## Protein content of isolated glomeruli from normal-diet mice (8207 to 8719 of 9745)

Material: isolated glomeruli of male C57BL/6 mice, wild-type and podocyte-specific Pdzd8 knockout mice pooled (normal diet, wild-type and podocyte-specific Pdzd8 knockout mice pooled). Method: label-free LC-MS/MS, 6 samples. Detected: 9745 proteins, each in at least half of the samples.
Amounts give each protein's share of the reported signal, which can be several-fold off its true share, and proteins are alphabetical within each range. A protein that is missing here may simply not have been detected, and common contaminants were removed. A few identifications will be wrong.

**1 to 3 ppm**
- Adap2 (Arf-GAP with dual PH domain-containing protein 2)
- Aggf1 (Angiogenic factor with G patch and FHA domains 1)
- Alg6 (Dolichyl pyrophosphate Man9GlcNAc2 alpha-1,3-glucosyltransferase)
- Angpt2 (Angiopoietin-2)
- Asb7 (Ankyrin repeat and SOCS box protein 7)
- Atg4d (Cysteine protease ATG4D)
- Atp4a (Potassium-transporting ATPase alpha chain 1)
- B3gnt3 (N-acetyllactosaminide beta-1,3-N-acetylglucosaminyltransferase 3)
- B9d2 (B9 domain-containing protein 2)
- Casr (Extracellular calcium-sensing receptor)
- Chn2 (Beta-chimaerin)
- Cldn8 (Claudin-8)
- Clec3b (Tetranectin)
- Cln6 (Ceroid-lipofuscinosis, neuronal 6)
- Cnr2 (Cannabinoid receptor 2)
- Cntfr (Ciliary neurotrophic factor receptor subunit alpha)
- Cobl (Protein cordon-bleu)
- Dgkg (Diacylglycerol kinase gamma)
- Dmac1 (Distal membrane-arm assembly complex protein 1)
- Dnajc28 (DnaJ homolog subfamily C member 28)
- Dnal1 (Dynein axonemal light chain 1)
- Ear2 (Eosinophil cationic protein 2)
- Edrf1 (Erythroid differentiation-related factor 1)
- Epb42 (Protein 4.2)
- Erf (ETS domain-containing transcription factor ERF)
- Erich4 (Glutamate-rich protein 4)
- Esco1 (N-acetyltransferase ESCO1)
- Espn (Espin)
- Fam81a (Protein FAM81A)
- Fcn1 (Ficolin-1)
- Fgfr4 (Fibroblast growth factor receptor 4)
- Fzr1 (Fizzy-related protein homolog)
- G6pc3 (Glucose-6-phosphatase 3)
- Ggt7 (Glutathione hydrolase 7)
- Gp9 (Platelet glycoprotein IX)
- Gsdme (Gasdermin-E)
- Hdac11 (Histone deacetylase 11)
- Hexd (Hexosaminidase D)
- Hipk3 (Homeodomain-interacting protein kinase 3)
- Hrc (Histidine-rich calcium-binding protein)
- Hspa1l (Heat shock 70 kDa protein 1-like)
- Hus1 (Checkpoint protein HUS1)
- Ifit3 (Interferon-induced protein with tetratricopeptide repeats 3)
- Igkv5-48 (Immunoglobulin kappa variable 5-48)
- Ino80b (INO80 complex subunit B)
- Itih2 (Inter-alpha-trypsin inhibitor heavy chain H2)
- Jag1 (Protein jagged-1)
- Jag2 (Protein jagged-2)
- Kap (Kidney androgen-regulated protein)
- Klhl24 (Kelch-like protein 24)
- Kri1 (Protein KRI1 homolog)
- Lamb3 (Laminin subunit beta-3)
- Ldlr (Low-density lipoprotein receptor)
- Loxl1 (Lysyl oxidase homolog 1)
- Lrig2 (Leucine-rich repeats and immunoglobulin-like domains protein 2)
- Lyrm9 (LYR motif-containing protein 9)
- Mcub (Calcium uniporter regulatory subunit MCUb, mitochondrial)
- Megf9 (Multiple epidermal growth factor-like domains protein 9)
- Mex3c (RNA-binding E3 ubiquitin-protein ligase MEX3C)
- Mfap3 (Microfibril-associated glycoprotein 3)
- Mfsd1 (Lysosomal dipeptide transporter MFSD1)
- Mgme1 (Mitochondrial genome maintenance exonuclease 1)
- Mindy4 (Probable ubiquitin carboxyl-terminal hydrolase MINDY-4)
- Mllt3 (Protein AF-9)
- Mmp8 (Neutrophil collagenase)
- Mob3a (MOB kinase activator 3A)
- Mtrr (Methionine synthase reductase)
- Myorg (Myogenesis-regulating glycosidase)
- Nemp2 (Nuclear envelope integral membrane protein 2)
- Nphp3 (Nephrocystin-3)
- Nr1h4 (Bile acid receptor)
- Ostm1 (Osteopetrosis-associated transmembrane protein 1)
- Pdrg1 (p53 and DNA damage-regulated protein 1)
- Peli1 (E3 ubiquitin-protein ligase pellino homolog 1)
- Pik3cg (Phosphatidylinositol 4,5-bisphosphate 3-kinase catalytic subunit gamma isoform)
- Pkn3 (Serine/threonine-protein kinase N3)
- Plscr2 (Phospholipid scramblase 2)
- Pola2 (DNA polymerase alpha subunit B)
- Prkx (cAMP-dependent protein kinase catalytic subunit PRKX)
- Procr (Endothelial protein C receptor)
- Ptk2b (Protein-tyrosine kinase 2-beta)
- Pygo2 (Pygopus 2)
- Q66JV7 (Uncharacterized protein C8orf58 homolog)
- Q8BGC1 (UPF0489 protein C5orf22 homolog)
- Rbmx2 (RNA-binding motif protein, X-linked 2)
- Rgs10 (Regulator of G-protein signaling 10)
- Rlim (E3 ubiquitin-protein ligase RLIM)
- Rnf115 (E3 ubiquitin-protein ligase RNF115)
- Rsrc1 (Serine/Arginine-related protein 53)
- Rtl1 (Retrotransposon-like protein 1)
- Sap30l (Histone deacetylase complex subunit SAP30L)
- Sema4b (Semaphorin-4B)
- Sh3gl2 (Endophilin-A1)
- Slc25a26 (Mitochondrial S-adenosylmethionine carrier protein)
- Slc25a29 (Mitochondrial basic amino acids transporter)
- Slc25a32 (Solute carrier family 25 member 32)
- Slc31a1 (High affinity copper uptake protein 1)
- Slc35b3 (Adenosine 3'-phospho 5'-phosphosulfate transporter 2)
- Snrnp48 (U11/U12 small nuclear ribonucleoprotein 48 kDa protein)
- Snx24 (Sorting nexin-24)
- Sparcl1 (SPARC-like protein 1)
- Spindoc (Spindlin interactor and repressor of chromatin-binding protein)
- Spns2 (Sphingosine-1-phosphate transporter SPNS2)
- St7 (Suppressor of tumorigenicity 7 protein)
- Tab3 (TGF-beta-activated kinase 1 and MAP3K7-binding protein 3)
- Tafazzin (Tafazzin)
- TCAIM (T-cell activation inhibitor, mitochondrial)
- Tceal1 (Transcription elongation factor A protein-like 1)
- Tm2d2 (TM2 domain-containing protein 2)
- Tmem115 (Transmembrane protein 115)
- Tmem161b (Transmembrane protein 161B)
- Trim27 (Zinc finger protein RFP)
- Trpc4ap (Short transient receptor potential channel 4-associated protein)
- Trub1 (Pseudouridylate synthase TRUB1)
- Tubb3 (Tubulin beta-3 chain)
- Ubiad1 (UbiA prenyltransferase domain-containing protein 1)
- Ugt2b34 (UDP-glucuronosyltransferase)
- Usp1 (Ubiquitin carboxyl-terminal hydrolase 1)
- Wdr53 (WD repeat-containing protein 53)
- Wif1 (Wnt inhibitory factor 1)
- Zbtb24 (Zinc finger and BTB domain-containing protein 24)
- Zcchc2 (Zinc finger CCHC domain-containing protein 2)
- Zdhhc4 (Palmitoyltransferase ZDHHC4)
- Zfp292 (Zinc finger protein 292)
- Zfp444 (Zinc finger protein 444)
- Znf263 (Zinc finger protein 263)
- Znf366 (Zinc finger protein 366)
- Znf513 (Zinc finger protein 513)
- Znf654 (Zinc finger protein 654)
- Znf691 (Zinc finger protein 691)

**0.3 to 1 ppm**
- 0610009B22Rik (RIKEN cDNA 0610009B22 gene)
- Abcb9 (ABC-type oligopeptide transporter ABCB9)
- Abcc9 (ATP-binding cassette sub-family C member 9)
- Ace2 (Angiotensin-converting enzyme 2)
- Adamts9 (A disintegrin-like and metallopeptidase (reprolysin type) with thrombospondin type 1 motif, 9)
- Aldh1a7 (Aldehyde dehydrogenase, cytosolic 1)
- Alkbh7 (Alpha-ketoglutarate-dependent dioxygenase alkB homolog 7, mitochondrial)
- Alox15 (Polyunsaturated fatty acid lipoxygenase ALOX15)
- Anapc16 (Anaphase-promoting complex subunit 16)
- Ankh (Mineralization regulator ANKH)
- Ankrd39 (Ankyrin repeat domain-containing protein 39)
- Anks1b (Ankyrin repeat and sterile alpha motif domain-containing protein 1B)
- Antxr1 (Anthrax toxin receptor 1)
- Anxa13 (Annexin A13)
- Apobr (Apolipoprotein B receptor)
- Apoc3 (Apolipoprotein C-III)
- Apod (Apolipoprotein D)
- Arl5b (ADP-ribosylation factor-like protein 5B)
- Armc5 (Armadillo repeat-containing protein 5)
- Aspg (60 kDa lysophospholipase)
- Atf6 (Cyclic AMP-dependent transcription factor ATF-6 alpha)
- Atg14 (Beclin 1-associated autophagy-related key regulator)
- Atg4c (Cysteine protease ATG4C)
- Atp23 (Mitochondrial inner membrane protease ATP23 homolog)
- Atrnl1 (Attractin-like protein 1)
- BC034090 (cDNA sequence BC034090)
- Bcorl1 (BCL-6 corepressor-like protein 1)
- Bnip3 (BCL2/adenovirus E1B 19 kDa protein-interacting protein 3)
- Bola3 (BolA-like protein 3)
- Brms1 (Breast cancer metastasis-suppressor 1 homolog)
- Btbd2 (BTB (POZ) domain-containing 2)
- Cbfa2t2 (Protein CBFA2T2)
- Ccdc160 (Coiled-coil domain-containing protein 160)
- Ccdc28a (Coiled-coil domain-containing 28A)
- Ccdc66 (Coiled-coil domain-containing protein 66)
- Ccdc69 (Coiled-coil domain-containing protein 69)
- Ccdc80 (Coiled-coil domain-containing protein 80)
- Ccdc82 (Coiled-coil domain-containing protein 82)
- Cdc34 (Ubiquitin-conjugating enzyme E2 R1)
- Cdc42ep5 (Cdc42 effector protein 5)
- Cdh11 (Cadherin-11)
- Cdin1 (CDAN1-interacting nuclease 1)
- Cdk10 (Cyclin-dependent kinase 10)
- Cep162 (Centrosomal protein of 162 kDa)
- Cep78 (Centrosomal protein of 78 kDa)
- Chac2 (Putative glutathione-specific gamma-glutamylcyclotransferase 2)
- Chchd5 (Coiled-coil-helix-coiled-coil-helix domain-containing protein 5)
- Chst12 (Carbohydrate sulfotransferase 12)
- Cinp (Cyclin-dependent kinase 2-interacting protein)
- Clcnka (Chloride channel protein ClC-Ka)
- Clstn1 (Calsyntenin-1)
- Cnnm4 (Metal transporter CNNM4)
- Col14a1 (Collagen alpha-1(XIV) chain)
- Coq3 (Ubiquinone biosynthesis O-methyltransferase, mitochondrial)
- Cox10 (Protoheme IX farnesyltransferase, mitochondrial)
- Cptp (Ceramide-1-phosphate transfer protein)
- Crcp (DNA-directed RNA polymerase III subunit RPC9)
- Cry1 (Cryptochrome-1)
- Cspp1 (Centrosome and spindle pole associated protein 1)
- Ctsh (Pro-cathepsin H)
- Ctss (Cathepsin S)
- Cyp2j11 (Cytochrome P450, family 2, subfamily j, polypeptide 11)
- Dbp (D site-binding protein)
- Dcaf4 (DDB1 and CUL4-associated factor 4)
- Ddb2 (DNA damage-binding protein 2)
- Dennd4a (DENN/MADD domain-containing 4A)
- Disp1 (Protein dispatched homolog 1)
- Dlg2 (Disks large homolog 2)
- Dll4 (Delta-like protein 4)
- Dnajc12 (DnaJ homolog subfamily C member 12)
- Dnajc6 (Auxilin)
- Dnase1 (Deoxyribonuclease-1)
- Dram2 (DNA damage-regulated autophagy modulator protein 2)
- Dtwd1 (tRNA-uridine aminocarboxypropyltransferase 1)
- Dtx2 (Probable E3 ubiquitin-protein ligase DTX2)
- Dus1l (tRNA-dihydrouridine(16/17) synthase [NAD(P)(+)]-like)
- Dusp19 (Dual specificity protein phosphatase 19)
- E2f3 (Transcription factor E2F3)
- Edem1 (ER degradation-enhancing alpha-mannosidase-like protein 1)
- Eeig1 (Early estrogen-induced gene 1 protein)
- Eif5a2 (Eukaryotic translation initiation factor 5A-2)
- Eola1 (Protein EOLA1)
- Epb41l4a (Band 4.1-like protein 4A)
- Epha7 (Ephrin type-A receptor 7)
- F2rl3 (Proteinase-activated receptor 4)
- Fam118b (Protein FAM118B)
- Fastkd1 (FAST kinase domain-containing protein 1, mitochondrial)
- Fbf1 (Fas-binding factor 1)
- Fbxl6 (F-box/LRR-repeat protein 6)
- Fdft1 (Squalene synthase)
- Fgr (Tyrosine-protein kinase Fgr)
- Ficd (Protein adenylyltransferase FICD)
- Fktn (Ribitol-5-phosphate transferase FKTN)
- Flywch2 (FLYWCH family member 2)
- Fosl2 (Fos-related antigen 2)
- Foxp4 (Forkhead box protein P4)
- Fpgs (Folylpolyglutamate synthase, mitochondrial)
- Fras1 (Extracellular matrix organizing protein FRAS1)
- FRRS1 (Ferric-chelate reductase 1)
- Fv1 (Friend virus susceptibility protein 1)
- Fxyd5 (FXYD domain-containing ion transport regulator 5)
- Fyb1 (FYN-binding protein 1)
- Fzd4 (Frizzled-4)
- Gas1 (Growth arrest-specific protein 1)
- Ggta1 (N-acetyllactosaminide alpha-1,3-galactosyltransferase)
- Gja3 (Gap junction alpha-3 protein)
- Gk5 (Glycerol kinase 5)
- Gnptg (N-acetylglucosamine-1-phosphotransferase subunit gamma)
- Gpatch2 (G patch domain-containing protein 2)
- Gprc5a (Retinoic acid-induced protein 3)
- Gramd1a (Protein Aster-A)
- Grip1 (Glutamate receptor-interacting protein 1)
- Gzma (Granzyme A)
- Haghl (Hydroxyacylglutathione hydrolase-like protein)
- Haus1 (HAUS augmin-like complex subunit 1)
- Hes1 (Transcription factor HES-1)
- Hhat (Protein-cysteine N-palmitoyltransferase HHAT)
- Hipk1 (Homeodomain-interacting protein kinase 1)
- Hirip3 (HIRA-interacting protein 3)
- Hoxb7 (Homeobox protein Hox-B7)
- Hpgd (15-hydroxyprostaglandin dehydrogenase [NAD(+)])
- Hpn (Serine protease hepsin)
- Hps1 (BLOC-3 complex member HPS1)
- Hsd3b1 (3 beta-hydroxysteroid dehydrogenase/Delta 5-->4-isomerase type 1)
- Ift52 (Intraflagellar transport protein 52 homolog)
- Iftap (Intraflagellar transport-associated protein)
- Ighv1-23 (Immunoglobulin heavy variable V1-23)
- Ighv6-3 (Immunoglobulin heavy variable 6-3)
- Igkv1-117 (Immunoglobulin kappa variable 1-117)
- Igkv6-15 (Immunoglobulin kappa variable 6-15)
- Igkv9-120 (Immunoglobulin kappa chain variable 9-120)
- Il11ra2 (Interleukin-11 receptor subunit alpha-2)
- Il4r (Interleukin-4 receptor subunit alpha)
- Ing2 (Inhibitor of growth protein 2)
- Ing5 (Inhibitor of growth protein 5)
- Irf6 (Interferon regulatory factor 6)
- Itgal (Integrin alpha-L)
- Itpripl2 (Inositol 1,4,5-trisphosphate receptor-interacting protein-like 2)
- Jmjd8 (JmjC domain-containing protein 8)
- Josd1 (Josephin-1)
- Kazn (Kazrin)
- Kctd20 (BTB/POZ domain-containing protein KCTD20)
- Kctd21 (BTB/POZ domain-containing protein KCTD21)
- Kdm4a (Lysine-specific demethylase 4A)
- Kiz (Centrosomal protein kizuna)
- Kl (Klotho)
- Klf16 (Krueppel-like factor 16)
- Klf2 (Krueppel-like factor 2)
- Klhl29 (Kelch-like protein 29)
- Klhl3 (Kelch-like protein 3)
- Kptn (KICSTOR complex protein kaptin)
- Lage3 (EKC/KEOPS complex subunit Lage3)
- Lbp (Lipopolysaccharide-binding protein)
- Lipo3 (Lipase)
- Lipt2 (Octanoyl-[acyl-carrier-protein]:protein N-octanoyltransferase LIPT2, mitochondrial)
- Lmbrd1 (Lysosomal cobalamin transport escort protein LMBD1)
- Lrig1 (Leucine-rich repeats and immunoglobulin-like domains protein 1)
- Lrrcc1 (Leucine-rich repeat and coiled-coil domain-containing protein 1)
- Lurap1 (Leucine rich adaptor protein 1)
- Ly6c2 (Lymphocyte antigen 6C2)
- Ly75 (Lymphocyte antigen 75)
- Lysmd2 (LysM and putative peptidoglycan-binding domain-containing protein 2)
- Map2 (Microtubule-associated protein 2)
- Map9 (Microtubule-associated protein 9)
- Mast1 (Microtubule-associated serine/threonine-protein kinase 1)
- Mcrip2 (MAPK regulated corepressor interacting protein 2)
- Med19 (Mediator of RNA polymerase II transcription subunit 19)
- Med21 (Mediator of RNA polymerase II transcription subunit 21)
- Med26 (Mediator of RNA polymerase II transcription subunit 26)
- Mfhas1 (Malignant fibrous histiocytoma-amplified sequence 1 homolog)
- Midn (Midnolin)
- Mitd1 (MIT domain-containing protein 1)
- Mkrn1 (E3 ubiquitin-protein ligase makorin-1)
- Mlx (Max-like protein X)
- Mlxipl (Carbohydrate-responsive element-binding protein)
- Mmp19 (Matrix metalloproteinase-19)
- Mpped2 (Metallophosphoesterase MPPED2)
- Mpz (Myelin protein P0)
- Mrm1 (rRNA methyltransferase 1, mitochondrial)
- Mrpl51 (Large ribosomal subunit protein mL51)
- Mtf2 (Metal-response element-binding transcription factor 2)
- Mtfmt (Methionyl-tRNA formyltransferase, mitochondrial)
- Mtg1 (Mitochondrial ribosome-associated GTPase 1)
- Mtrf1 (Peptide chain release factor 1, mitochondrial)
- Mup17 (Major urinary protein 17)
- Myom1 (Myomesin-1)
- Mzt2 (Mitotic-spindle organizing protein 2)
- Naa12 (N(alpha)-acetyltransferase 12, NatA catalytic subunit)
- Nat8f2 (N-acetyltransferase family 8 member 2)
- Nav2 (Neuron navigator 2)
- Ncf1 (Neutrophil cytosol factor 1)
- Ndfip2 (NEDD4 family-interacting protein 2)
- Nek8 (Serine/threonine-protein kinase Nek8)
- Ngef (Ephexin-1)
- Ngrn (Neugrin)
- Nipa1 (Magnesium transporter NIPA1)
- Noct (Nocturnin)
- Nol12 (Nucleolar protein 12)
- Nol7 (U3 small nucleolar RNA-associated protein NOL7)
- Nopchap1 (NOP protein chaperone 1)
- Nphp1 (Nephrocystin-1)
- Nprl2 (GATOR1 complex protein NPRL2)
- Nr1h2 (Oxysterols receptor LXR-beta)
- Nr3c2 (Mineralocorticoid receptor)
- Nrp2 (Neuropilin-2)
- Nt5m (5'(3')-deoxyribonucleotidase, mitochondrial)
- Ormdl2 (ORM1-like protein 2)
- Otud3 (OTU domain-containing protein 3)
- Otud5 (OTU domain-containing protein 5)
- P06330 (Ig heavy chain V region AC38 205.12)
- Pacc1 (Proton-activated chloride channel)
- Pank3 (Pantothenate kinase 3)
- Paqr9 (Membrane progesterone receptor epsilon)
- Parvg (Gamma-parvin)
- Pcbp4 (Poly(rC)-binding protein 4)
- Pcdhgb6 (Protocadherin gamma B6)
- Pcgf2 (Polycomb group RING finger protein 2)
- Pcgf5 (Polycomb group RING finger protein 5)
- Pdha2 (Pyruvate dehydrogenase E1 component subunit alpha, testis-specific form, mitochondrial)
- Pex12 (Peroxisome assembly protein 12)
- Pex26 (Peroxisome assembly protein 26)
- Pfkfb3 (6-phosphofructo-2-kinase)
- Pgap4 (GPI-N-acetylgalactosamine transferase PGAP4)
- Phyhd1 (Phytanoyl-CoA dioxygenase domain-containing protein 1)
- Pigh (Phosphatidylinositol N-acetylglucosaminyltransferase subunit H)
- Pign (GPI ethanolamine phosphate transferase 1)
- Pik3ip1 (Phosphoinositide-3-kinase-interacting protein 1)
- Pik3r3 (Phosphatidylinositol 3-kinase regulatory subunit gamma)
- Pinx1 (PIN2/TERF1-interacting telomerase inhibitor 1)
- Poc1a (POC1 centriolar protein homolog A)
- Polg (DNA polymerase subunit gamma-1)
- Pot1b (Protection of telomeres protein 1)
- Ppl (Periplakin)
- Ppm1m (Protein phosphatase 1M)
- Prcc (Papillary Renal Cell carcinoma (Translocation-associated))
- Prkar1b (cAMP-dependent protein kinase type I-beta regulatory subunit)
- Prmt2 (Protein arginine N-methyltransferase 2)
- Proc (Vitamin K-dependent protein C)
- Pstpip2 (Proline-serine-threonine phosphatase-interacting protein 2)
- Ptch1 (Protein patched homolog 1)
- Ptgir (Prostacyclin receptor)
- Ptn (Pleiotrophin)
- Ptov1 (Prostate tumor-overexpressed gene 1 protein homolog)
- Purg (Purine-rich element-binding protein gamma)
- Pus3 (tRNA pseudouridine(38/39) synthase)
- Q3TTL0 (Uncharacterized protein C3orf38 homolog)
- Q3UST5 (UPF0764 protein C16orf89 homolog)
- Q6GQU0 (UPF0524 protein C3orf70 homolog)
- Q9CRC3 (UPF0235 protein C15orf40 homolog)
- Q9D8L0 (Uncharacterized protein C11orf52 homolog)
- Rad18 (E3 ubiquitin-protein ligase RAD18)
- Rasgrf1 (Ras-specific guanine nucleotide-releasing factor 1)
- Rassf3 (Ras association domain-containing protein 3)
- Rbm18 (Probable RNA-binding protein 18)
- Rcc1l (RCC1-like G exchanging factor-like protein)
- Repin1 (DNA-binding protein REPIN1)
- Resf1 (Retroelement silencing factor 1)
- Rexo1 (RNA exonuclease 1 homolog)
- Rnase4 (Ribonuclease 4)
- Rnf146 (E3 ubiquitin-protein ligase RNF146)
- Rnf167 (E3 ubiquitin-protein ligase RNF167)
- Rnf19a (E3 ubiquitin-protein ligase RNF19A)
- Rnf41 (E3 ubiquitin-protein ligase NRDP1)
- Rnpepl1 (Aminopeptidase RNPEPL1)
- Rpp25 (Ribonuclease P protein subunit p25)
- Rragd (Ras-related GTP-binding protein D)
- Rsrp1 (Arginine/serine-rich protein 1)
- Rtkn (Rhotekin)
- Rtp3 (Receptor-transporting protein 3)
- Rubcn (Run domain Beclin-1-interacting and cysteine-rich domain-containing protein)
- Runx2 (Runt-related transcription factor 2)
- Rwdd2b (RWD domain-containing protein 2B)
- Ryk (Tyrosine-protein kinase RYK)
- Sanbr (SANT and BTB domain regulator of class switch recombination)
- Scd2 (Stearoyl-CoA desaturase 2)
- Selenop (Selenoprotein P)
- Sema6a (Semaphorin-6A)
- Sesn3 (Sestrin-3)
- Setd1b (Histone-lysine N-methyltransferase SETD1B)
- Sgcd (Delta-sarcoglycan)
- Sgms2 (Phosphatidylcholine:ceramide cholinephosphotransferase 2)
- Sh2b2 (SH2B adapter protein 2)
- Sh3bp5 (SH3 domain-binding protein 5)
- Shank2 (SH3 and multiple ankyrin repeat domains protein 2)
- Sharpin (Sharpin)
- Shc3 (SHC-transforming protein 3)
- Shd (SH2 domain-containing adapter protein D)
- Skil (Ski-like protein)
- Slc14a1 (Urea transporter 1)
- Slc14a2 (Urea transporter 2)
- Slc22a13 (Solute carrier family 22 member 13)
- Slc22a23 (Solute carrier family 22 member 23)
- Slc22a7 (Solute carrier family 22 member 7)
- Slc25a37 (Mitoferrin-1)
- Slc25a44 (Solute carrier family 25 member 44)
- Slc26a2 (Sulfate transporter)
- Slc2a8 (Solute carrier family 2, facilitated glucose transporter member 8)
- Slc49a4 (Solute carrier family 49 member 4)
- Slc9a7 (Sodium/hydrogen exchanger 7)
- Slco1a6 (Solute carrier organic anion transporter family member 1A6)
- Slx4 (Structure-specific endonuclease subunit SLX4)
- Smn1 (Survival motor neuron protein)
- Smyd4 (Protein-lysine N-methyltransferase SMYD4)
- Snx25 (Sorting nexin-25)
- Sost (Sclerostin)
- Sox18 (Transcription factor SOX-18)
- Sp4 (Transcription factor Sp4)
- Sppl2b (Signal peptide peptidase-like 2B)
- Spsb2 (SPRY domain-containing SOCS box protein 2)
- Sqle (Squalene monooxygenase)
- Ssh2 (Protein phosphatase Slingshot homolog 2)
- St3gal4 (CMP-N-acetylneuraminate-beta-galactosamide-alpha-2,3-sialyltransferase 4)
- St6galnac2 (Alpha-N-acetylgalactosaminide alpha-2,6-sialyltransferase 2)
- Styx (Serine/threonine/tyrosine-interacting protein)
- Supt20h (Transcription factor SPT20 homolog)
- Sync (Syncoilin)
- Synpo2l (Synaptopodin 2-like protein)
- Tada1 (Transcriptional adapter 1)
- Tatdn3 (Putative deoxyribonuclease TATDN3)
- Tbc1d31 (TBC1 domain family member 31)
- Tbc1d7 (TBC1 domain family member 7)
- Tbxas1 (Thromboxane-A synthase)
- Tcea3 (Transcription elongation factor A protein 3)
- Tceal3 (Transcription elongation factor A protein-like 3)
- Tcf3 (Transcription factor E2-alpha)
- Tcf4 (Transcription factor 4)
- Tcf7l1 (Transcription factor 7-like 1)
- Tepsin (AP-4 complex accessory subunit Tepsin)
- Tex30 (Testis-expressed protein 30)
- Tfap2b (Transcription factor AP-2-beta)
- Tfpt (TCF3 fusion partner homolog)
- Tgfb2 (Transforming growth factor beta-2 proprotein)
- Thra (Thyroid hormone receptor alpha)
- Thsd1 (Thrombospondin type-1 domain-containing protein 1)
- Thy1 (Thy-1 membrane glycoprotein)
- Ticam1 (TIR domain-containing adapter molecule 1)
- Tle1 (Transducin-like enhancer protein 1)
- Tmc8 (Transmembrane channel-like protein 8)
- Tmem102 (Transmembrane protein 102)
- Tmem106a (Transmembrane protein 106A)
- Tmem164 (Transmembrane protein 164)
- Tmem229a (Transmembrane protein 229A)
- Tnfrsf22 (Tumor necrosis factor receptor superfamily member 22)
- Tnxb (Tenascin XB)
- Tp53rkb (EKC/KEOPS complex subunit Tp53rkb)
- Tpgs2 (Tubulin polyglutamylase complex subunit 2)
- Traf3ip1 (TRAF3-interacting protein 1)
- Trak2 (Trafficking protein, kinesin-binding 2)
- Trim8 (E3 ubiquitin-protein ligase TRIM8)
- Trmt10a (tRNA methyltransferase 10 homolog A)
- Ttc12 (Tetratricopeptide repeat protein 12)
- Ttc14 (Tetratricopeptide repeat protein 14)
- Txndc16 (Thioredoxin domain-containing protein 16)
- U2af1l4 (Splicing factor U2AF 26 kDa subunit)
- Ube2q2 (Ubiquitin-conjugating enzyme E2 Q2)
- Ubxn2a (UBX domain-containing protein 2A)
- Upf3a (UPF3 regulator of nonsense transcripts homolog A (Yeast))
- Usp43 (Ubiquitin carboxyl-terminal hydrolase 43)
- Usp45 (Ubiquitin carboxyl-terminal hydrolase 45)
- Vav1 (Proto-oncogene vav)
- Vps9d1 (VPS9 domain-containing protein 1)
- Wdr55 (WD repeat-containing protein 55)
- Wdr90 (WD repeat-containing protein 90)
- Zbtb21 (Zinc finger and BTB domain-containing 21)
- Zbtb33 (Transcriptional regulator Kaiso)
- Zbtb41 (Zinc finger and BTB domain-containing protein 41)
- Zc3h10 (Zinc finger CCCH domain-containing protein 10)
- Zc3h6 (Zinc finger CCCH domain-containing protein 6)
- Zc4h2 (Zinc finger C4H2 domain-containing protein)
- Zcchc14 (Zinc finger CCHC domain-containing protein 14)
- Zdhhc6 (Palmitoyltransferase ZDHHC6)
- Zfp180 (Zinc finger protein 180)
- Zfp36l2 (mRNA decay activator protein ZFP36L2)
- Zmat4 (Zinc finger matrin-type protein 4)
- Zmym1 (Zinc finger, MYM domain-containing 1)
- Znf319 (Zinc finger protein 319)
- Znf518a (Zinc finger protein 518A)
- Znf521 (Zinc finger protein 521)
- Znf526 (Zinc finger protein 526)
- Znf579 (Zinc finger protein 579)
- Znhit2 (Zinc finger HIT domain-containing protein 2)
- Znhit6 (Box C/D snoRNA protein 1)
- Zswim6 (Zinc finger SWIM domain-containing protein 6)